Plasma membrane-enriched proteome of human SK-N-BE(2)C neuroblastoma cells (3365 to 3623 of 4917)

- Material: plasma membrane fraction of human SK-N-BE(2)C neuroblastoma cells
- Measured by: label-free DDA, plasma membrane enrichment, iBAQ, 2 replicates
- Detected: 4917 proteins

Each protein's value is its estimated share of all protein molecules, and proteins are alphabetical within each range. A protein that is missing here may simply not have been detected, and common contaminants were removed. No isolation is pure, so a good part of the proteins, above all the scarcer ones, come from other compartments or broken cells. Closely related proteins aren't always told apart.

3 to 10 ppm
Gene name	Name	Usual location
ABCC10	ATP-binding cassette sub-family C member 10	cell membrane and basolateral cell membrane
ABCF3	ATP-binding cassette sub-family F member 3	
ABHD10	Palmitoyl-protein thioesterase ABHD10, mitochondrial	mitochondrion
ABHD11	sn-1-specific diacylglycerol lipase ABHD11	mitochondrion
ACAA2	3-ketoacyl-CoA thiolase, mitochondrial	mitochondrion
ACADVL	Very long-chain specific acyl-CoA dehydrogenase, mitochondrial	mitochondrion
ACOT9	Acyl-coenzyme A thioesterase 9, mitochondrial	mitochondrion
ADAMTS19	A disintegrin and metalloproteinase with thrombospondin motifs 19	secreted and extracellular space
AIFM2	Ferroptosis suppressor protein 1	lipid droplet and cell membrane
AK3	GTP:AMP phosphotransferase AK3, mitochondrial	mitochondrion
AK4	Adenylate kinase 4, mitochondrial	mitochondrion
AKR7A2	Aflatoxin B1 aldehyde reductase member 2	mitochondrion and Golgi
ALDH1B1	Aldehyde dehydrogenase X, mitochondrial	mitochondrion
ALDH9A1	4-trimethylaminobutyraldehyde dehydrogenase	cytoplasm and cytosol
ANGEL1	Protein angel homolog 1	
ARFIP2	Arfaptin-2	Golgi
ARMC8	Armadillo repeat-containing protein 8	nucleus and cytoplasm
ASPSCR1	Tether containing UBX domain for GLUT4	endomembrane system and endoplasmic reticulum
ASTN2	Astrotactin-2	membrane and perikaryon
ATP8B2	Phospholipid-transporting ATPase ID	cell membrane and endoplasmic reticulum
ATXN2L	Ataxin-2-like protein	membrane and cytoplasm
B4GALT4	Beta-1,4-galactosyltransferase 4	Golgi and secreted
BCAM	Basal cell adhesion molecule	cell membrane
BICD1	Protein bicaudal D homolog 1	Golgi
BSDC1	BSD domain-containing protein 1	
C8orf33	UPF0488 protein C8orf33	
CAPN1	Calpain-1 catalytic subunit	cytoplasm and cell membrane
CDK17	Cyclin-dependent kinase 17	
CENPV	Centromere protein V	chromosome and centromere
CEP41	Centrosomal protein of 41 kDa	cytoplasm and cytoskeleton
CEP43	Centrosomal protein 43	cytoplasm and cytoskeleton
CFAP20	Cilia- and flagella-associated protein 20	nucleus and cytoplasm
CHCHD4	Mitochondrial intermembrane space import and assembly protein 40	mitochondrion
CHERP	Calcium homeostasis endoplasmic reticulum protein	cytoplasm and perinuclear region
CHMP4A	Charged multivesicular body protein 4a	cytoplasmic vesicle membrane and late endosome membrane
CHST11	Carbohydrate sulfotransferase 11	Golgi
CHST3	Carbohydrate sulfotransferase 3	Golgi
CLCN4	H(+)/Cl(-) exchange transporter 4	early endosome membrane and late endosome membrane
CLMP	CXADR-like membrane protein	cell junction and tight junction
CNDP2	Cytosolic non-specific dipeptidase	cytoplasm
CNKSR2	Connector enhancer of kinase suppressor of ras 2	cytoplasm and membrane
CNOT7	CCR4-NOT transcription complex subunit 7	nucleus and cytoplasm
CNTNAP5	Contactin-associated protein-like 5	membrane
COL2A1	Collagen alpha-1(II) chain	secreted and extracellular space
CPSF2	Cleavage and polyadenylation specificity factor subunit 2	nucleus
CXCR4	C-X-C chemokine receptor type 4	cell membrane and cell junction
DBT	Lipoamide acyltransferase component of branched-chain alpha-keto acid dehydrogenase complex, mitochondrial	mitochondrion
DCAF7	DDB1- and CUL4-associated factor 7	cytoplasm and nucleus
DCBLD2	Discoidin, CUB and LCCL domain-containing protein 2	membrane
DDX24	ATP-dependent RNA helicase DDX24	cytoplasm and nucleus
DDX39A	ATP-dependent RNA helicase DDX39A	nucleus and cytoplasm
DDX50	ATP-dependent RNA helicase DDX50	nucleus and nucleolus
DFFA	DNA fragmentation factor subunit alpha	cytoplasm
DGKK	Diacylglycerol kinase kappa	cell membrane
DHX36	ATP-dependent DNA/RNA helicase DHX36	nucleus and cytoplasm
DNAJC25	DnaJ homolog subfamily C member 25	membrane
DPP3	Dipeptidyl peptidase 3	cytoplasm and cytosol
DRAP1	Dr1-associated corepressor	nucleus
DST	Dystonin	cytoplasm and cytoskeleton
DTNB	Dystrobrevin beta	cytoplasm and postsynaptic density
ECH1	Delta(3,5)-Delta(2,4)-dienoyl-CoA isomerase, mitochondrial	mitochondrion and peroxisome
ECI2	Enoyl-CoA delta isomerase 2	mitochondrion and peroxisome
EHD2	EH domain-containing protein 2	cell membrane and membrane
EI24	Etoposide-induced protein 2.4 homolog	nucleus and cytoplasm
EIF4A2	Eukaryotic initiation factor 4A-II	
EIF4E2	Eukaryotic translation initiation factor 4E type 2	cytoplasm and p-body
ELAVL4	ELAV-like protein 4	cytoplasm and perikaryon
EPHX1	Epoxide hydrolase 1	microsome membrane and endoplasmic reticulum
EPN2	Epsin-2	cytoplasm and cytoplasmic vesicle
ERAP1	Endoplasmic reticulum aminopeptidase 1	endoplasmic reticulum
EXOSC10	Exosome complex component 10	cytoplasm and nucleus
EYA4	Protein phosphatase EYA4	cytoplasm and nucleus
FAM118B	Protein FAM118B	nucleus and cajal body
FAM171A2	Protein FAM171A2	membrane
FAM50A	Protein FAM50A	nucleus
FASTKD2	FAST kinase domain-containing protein 2, mitochondrial	mitochondrion
FBXL20	F-box/LRR-repeat protein 20	cytoplasm
FGFR1	Fibroblast growth factor receptor 1	cell membrane and nucleus
FKBP5	Peptidyl-prolyl cis-trans isomerase FKBP5	cytoplasm and nucleus
FLII	Protein flightless-1 homolog	nucleus and cytoplasm
FLYWCH2	FLYWCH family member 2	
FMNL3	Formin-like protein 3	cytoplasm and cell membrane
FUBP1	Far upstream element-binding protein 1	nucleus
GDAP2	Ganglioside-induced differentiation-associated protein 2	
GFUS	GDP-L-fucose synthase	
GHDC	GH3 domain-containing protein	endoplasmic reticulum and nucleus
GLUL	Glutamine synthetase	cytoplasm and cytosol
GOLGA3	Golgin subfamily A member 3	cytoplasm and Golgi
GRIA2	Glutamate receptor 2	cell membrane and postsynaptic cell membrane
GRIA4	Glutamate receptor 4	cell membrane and postsynaptic cell membrane
GRTP1	Growth hormone-regulated TBC protein 1	
GSK3B	Glycogen synthase kinase-3 beta	cytoplasm and nucleus
GYG1	Glycogenin-1	cytoplasm and nucleus
HAGH	Hydroxyacylglutathione hydrolase, mitochondrial	mitochondrion and cytoplasm
HBS1L	HBS1-like protein	cytoplasm
HDHD2	Haloacid dehalogenase-like hydrolase domain-containing protein 2	
HEG1	Protein HEG homolog 1	cell membrane and cell junction
HK2	Hexokinase-2	mitochondrion and cytoplasm
HMG20A	High mobility group protein 20A	nucleus
HNRNPH2	Heterogeneous nuclear ribonucleoprotein H2	nucleus and nucleoplasm
HS1BP3	HCLS1-binding protein 3	
ICA1	Islet cell autoantigen 1	cytoplasm and cytosol
IDE	Insulin-degrading enzyme	cytoplasm and cytosol
IFNAR1	Interferon alpha/beta receptor 1	cell membrane and late endosome
IGSF8	Immunoglobulin superfamily member 8	cell membrane
IPO8	Importin-8	cytoplasm and nucleus
IQSEC1	IQ motif and SEC7 domain-containing protein 1	cytoplasm and nucleus
KCNA6	Potassium voltage-gated channel subfamily A member 6	cell membrane
KCNMA1	Calcium-activated potassium channel subunit alpha-1	cell membrane
KIFBP	KIF-binding protein	cytoplasm and cytoskeleton
KLHL13	Kelch-like protein 13	
LANCL2	LanC-like protein 2	nucleus and cytoplasm
LARP4	La-related protein 4	cytoplasm and stress granule
LCP1	Plastin-2	cytoplasm and cytoskeleton
LIN28B	Protein lin-28 homolog B	nucleus and nucleolus
LMNB2	Lamin-B2	nucleus
LRCH4	Leucine-rich repeat and calponin homology domain-containing protein 4	cell membrane
LRIG2	Leucine-rich repeats and immunoglobulin-like domains protein 2	cell membrane and cytoplasm
LRRN3	Leucine-rich repeat neuronal protein 3	membrane
MAGEC1	Melanoma-associated antigen C1	cytoplasm
MAGED1	Melanoma-associated antigen D1	cytoplasm and cell membrane
MARK3	MAP/microtubule affinity-regulating kinase 3	cell membrane and cell projection
MCM2	DNA replication licensing factor MCM2	nucleus and chromosome
MCUR1	Mitochondrial calcium uniporter regulator 1	mitochondrion
MMP2	72 kDa type IV collagenase	secreted and extracellular space
MRM3	rRNA methyltransferase 3, mitochondrial	mitochondrion
MRPL30	Large ribosomal subunit protein uL30m	mitochondrion
MRPL54	Large ribosomal subunit protein mL54	mitochondrion
MRPS11	Small ribosomal subunit protein uS11m	mitochondrion
MTFR1L	Mitochondrial fission regulator 1-like	mitochondrion
MTHFD1L	Monofunctional C1-tetrahydrofolate synthase, mitochondrial	mitochondrion
MYO6	Unconventional myosin-VI	Golgi and nucleus
MYRIP	Rab effector MyRIP	cytoplasm and perinuclear region
NCAPD3	Condensin-2 complex subunit D3	nucleus
NDE1	Nuclear distribution protein nudE homolog 1	cytoplasm and cytoskeleton
NDRG4	Protein NDRG4	cytoplasm and cytosol
NELFA	Negative elongation factor A	nucleus
NFXL1	NF-X1-type zinc finger protein NFXL1	membrane
NIPSNAP2	Protein NipSnap homolog 2	mitochondrion
NMD3	60S ribosomal export protein NMD3	cytoplasm and nucleus
NOVA2	RNA-binding protein Nova-2	nucleus
NT5C2	Cytosolic purine 5'-nucleotidase	cytoplasm and cytosol
NUCKS1	Nuclear ubiquitous casein and cyclin-dependent kinase substrate 1	nucleus and chromosome
NUDT2	Bis(5'-nucleosyl)-tetraphosphatase [asymmetrical]	
NUP214	Nuclear pore complex protein Nup214	nucleus and nuclear pore complex
NUP88	Nuclear pore complex protein Nup88	nucleus and nuclear pore complex
OTUD6B	Deubiquitinase OTUD6B	
PBK	Lymphokine-activated killer T-cell-originated protein kinase	
PCM1	Pericentriolar material 1 protein	cytoplasm and cytoskeleton
PCNP	PEST proteolytic signal-containing nuclear protein	nucleus
PDE1C	Dual specificity calcium/calmodulin-dependent 3',5'-cyclic nucleotide phosphodiesterase 1C	lysosome
PDHX	Pyruvate dehydrogenase protein X component, mitochondrial	mitochondrion
PDLIM7	PDZ and LIM domain protein 7	cytoplasm and cytoskeleton
PDS5A	Sister chromatid cohesion protein PDS5 homolog A	nucleus
PES1	Pescadillo homolog	nucleus and nucleolus
PGAM2	Phosphoglycerate mutase 2	
PGS1	CDP-diacylglycerol--glycerol-3-phosphate 3-phosphatidyltransferase, mitochondrial	mitochondrion
PIP4K2A	Phosphatidylinositol 5-phosphate 4-kinase type-2 alpha	cell membrane and nucleus
PIP4K2B	Phosphatidylinositol 5-phosphate 4-kinase type-2 beta	endoplasmic reticulum and cell membrane
PLAA	Phospholipase A-2-activating protein	nucleus and cytoplasm
PLAT	Tissue-type plasminogen activator	secreted and extracellular space
PLEC	Plectin	cytoplasm and cytoskeleton
PLSCR3	Phospholipid scramblase 3	mitochondrion and nucleus
PNO1	RNA-binding protein PNO1	nucleus and nucleolus
PNPT1	Polyribonucleotide nucleotidyltransferase 1, mitochondrial	cytoplasm and mitochondrion
POLA2	DNA polymerase alpha subunit B	nucleus
POLG2	DNA polymerase subunit gamma-2	mitochondrion
POLR1E	DNA-directed RNA polymerase I subunit RPA49	nucleus and nucleolus
PPP1R12A	Protein phosphatase 1 regulatory subunit 12A	cytoplasm and cytoskeleton
PPP1R16A	Protein phosphatase 1 regulatory subunit 16A	cell membrane
PPP2R1B	Serine/threonine-protein phosphatase 2A 65 kDa regulatory subunit A beta isoform	
PPP2R5D	Serine/threonine-protein phosphatase 2A 56 kDa regulatory subunit delta isoform	cytoplasm and nucleus
PRPF31	U4/U6 small nuclear ribonucleoprotein Prp31	nucleus and cajal body
PRPSAP1	Phosphoribosyl pyrophosphate synthase-associated protein 1	
PRR11	Proline-rich protein 11	cytoplasm and nucleus
PRSS12	Neurotrypsin	secreted
PSPH	Phosphoserine phosphatase	cytoplasm and cytosol
PTCD3	Small ribosomal subunit protein mS39	mitochondrion
PTPRK	Receptor-type tyrosine-protein phosphatase kappa	cell junction and adherens junction
PUS1	Pseudouridylate synthase 1 homolog	mitochondrion and nucleus
PWP1	Periodic tryptophan protein 1 homolog	nucleus and nucleolus
PXMP2	Peroxisomal membrane protein 2	peroxisome
RAB4B	Ras-related protein Rab-4B	cell membrane and early endosome membrane
RACGAP1	Rac GTPase-activating protein 1	nucleus and cytoplasm
RAF1	RAF proto-oncogene serine/threonine-protein kinase	cytoplasm and cell membrane
RELN	Reelin	secreted and extracellular space
RIPOR1	Rho family-interacting cell polarization regulator 1	cytoplasm and Golgi
RMDN1	Regulator of microtubule dynamics protein 1	cytoplasm and cytoskeleton
RPRD1B	Regulation of nuclear pre-mRNA domain-containing protein 1B	nucleus
RTCA	RNA 3'-terminal phosphate cyclase	nucleus and nucleoplasm
RUNDC3A	RUN domain-containing protein 3A	
SART1	U4/U6.U5 tri-snRNP-associated protein 1	nucleus
SBF1	Myotubularin-related protein 5	cytoplasm and perinuclear region
SCYL2	SCY1-like protein 2	cytoplasmic vesicle and clathrin-coated vesicle
SEMA4B	Semaphorin-4B	membrane
SERINC5	Serine incorporator 5	cell membrane and cytoplasm
SEZ6	Seizure protein 6 homolog	cell membrane
SF3A2	Splicing factor 3A subunit 2	nucleus
SKIC2	Superkiller complex protein 2	nucleus and cytoplasm
SKIC3	Superkiller complex protein 3	cytoplasm and nucleus
SLC10A7	Sodium/bile acid cotransporter 7	cell membrane and endoplasmic reticulum
SLC12A4	Solute carrier family 12 member 4	cell membrane
SLC25A25	Mitochondrial adenyl nucleotide antiporter SLC25A25	mitochondrion
SLC25A44	Solute carrier family 25 member 44	mitochondrion
SLC2A13	Proton myo-inositol cotransporter	cell membrane
SLC35E2B/SLC35E2A	Solute carrier family 35 member E2B	membrane
SLC37A3	Sugar phosphate exchanger 3	endoplasmic reticulum and lysosome
SLC6A17	Sodium-dependent neutral amino acid transporter SLC6A17	cytoplasmic vesicle and secretory vesicle
SLC6A8	Sodium- and chloride-dependent creatine transporter 1	cell membrane and apical cell membrane
SLIT2	Slit homolog 2 protein	secreted
SMAD1	Mothers against decapentaplegic homolog 1	cytoplasm and nucleus
SMG9	Nonsense-mediated mRNA decay factor SMG9	
SNX7	Sorting nexin-7	early endosome membrane
SPART	Spartin	cytoplasm and midbody
SPATS2L	SPATS2-like protein	cytoplasm and nucleus
SPRY2	Protein sprouty homolog 2	cytoplasm and cytoskeleton
SRPK2	SRSF protein kinase 2	cytoplasm and nucleus
SRRM1	Serine/arginine repetitive matrix protein 1	nucleus
STIM2	Stromal interaction molecule 2	endoplasmic reticulum
SYN1	Synapsin-1	synapse and Golgi
SYT4	Synaptotagmin-4	cytoplasmic vesicle and secretory vesicle
TBK1	Serine/threonine-protein kinase TBK1	cytoplasm
TBL1XR1	F-box-like/WD repeat-containing protein TBL1XR1	nucleus
THOC6	THO complex subunit 6	nucleus
TIPRL	TIP41-like protein	cytoplasm
TMEM126B	Complex I assembly factor TMEM126B, mitochondrial	mitochondrion
TMEM161A	Transmembrane protein 161A	membrane
TMEM260	Protein O-mannosyl-transferase TMEM260	endoplasmic reticulum and membrane
TMEM59L	Transmembrane protein 59-like	Golgi
TMEM68	DGAT1/2-independent enzyme synthesizing storage lipids	endoplasmic reticulum
TMPPE	Transmembrane protein with metallophosphoesterase domain	membrane
TNS1	Tensin-1	cell surface and cell junction
TPRG1L	Tumor protein p63-regulated gene 1-like protein	cytoplasmic vesicle and secretory vesicle
TRIM14	Tripartite motif-containing protein 14	mitochondrion and cytoplasmic vesicle
TRIP4	Activating signal cointegrator 1	nucleus and cytoplasm
TRPM7	Transient receptor potential cation channel subfamily M member 7	cell membrane and cytoplasmic vesicle membrane
TSC1	Hamartin	lysosome and cytoplasm
TTC13	Tetratricopeptide repeat protein 13	
TTI1	TELO2-interacting protein 1 homolog	cytoplasm
UBR4	E3 ubiquitin-protein ligase UBR4	cytoplasm and cytoskeleton
URB1	Nucleolar pre-ribosomal-associated protein 1	nucleus and nucleolus
UROD	Uroporphyrinogen decarboxylase	cytoplasm and cytosol
USP7	Ubiquitin carboxyl-terminal hydrolase 7	nucleus and cytoplasm
UTP18	U3 small nucleolar RNA-associated protein 18 homolog	nucleus and nucleolus
VASP	Vasodilator-stimulated phosphoprotein	cytoplasm and cytoskeleton
VPS13C	Intermembrane lipid transfer protein VPS13C	mitochondrion and lipid droplet
VPS37C	Vacuolar protein sorting-associated protein 37C	late endosome membrane
VPS51	Vacuolar protein sorting-associated protein 51 homolog	Golgi and recycling endosome
WASF2	Actin-binding protein WASF2	cytoplasm and cytoskeleton
WASHC2A	WASH complex subunit 2A	early endosome membrane and cell membrane
WASL	Actin nucleation-promoting factor WASL	cytoplasm and cytoskeleton
WDR48	WD repeat-containing protein 48	nucleus and cytoplasm
XYLT2	Xylosyltransferase 2	Golgi and secreted
YTHDC2	3'-5' RNA helicase YTHDC2	cytoplasm and perinuclear region
YTHDF1	YTH domain-containing family protein 1	cytoplasm and p-body
ZDHHC2	Palmitoyltransferase ZDHHC2	postsynaptic density and postsynaptic recycling endosome membrane
ZDHHC21	Palmitoyltransferase ZDHHC21	Golgi and cell membrane
ZRANB2	Zinc finger Ran-binding domain-containing protein 2	nucleus
ZZEF1	Zinc finger ZZ-type and EF-hand domain-containing protein 1	